## Thymidylate synthase (thyA) in Zymomonas mobilis [Q9Z671]

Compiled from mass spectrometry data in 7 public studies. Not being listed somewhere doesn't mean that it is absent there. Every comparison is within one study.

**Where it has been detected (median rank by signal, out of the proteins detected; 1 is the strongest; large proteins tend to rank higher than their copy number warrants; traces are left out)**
- cultured cells [rank 770 of 1500 (7 studies, 520 to 830)]

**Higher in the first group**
- extracellular fraction (culture supernatant) of Zymomonas mobilis ZM4 expressing Caulobacter crescentus glycosyl hydrolase GH3 | cellobiose-adapted growth vs glucose growth | 1.7x (n=3)
- extracellular fraction (culture supernatant) of Zymomonas mobilis ZM4 expressing Caulobacter crescentus glycosyl hydrolase GH3 | sucrose-adapted growth vs glucose growth | 1.7x (n=3)